Glycine max LOC100819646 (Uncharacterized protein) [A0A0R0HXT4]

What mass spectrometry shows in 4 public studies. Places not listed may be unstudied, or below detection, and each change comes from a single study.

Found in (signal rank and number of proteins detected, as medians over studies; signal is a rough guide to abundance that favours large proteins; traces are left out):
* leaf; #1300 of 7200 (1 study)
* alternative protein food; #1600 of 4300 (1 study)
* radicle; #1400 of 3100 (1 study)
* root; #2500 of 5500 (1 study)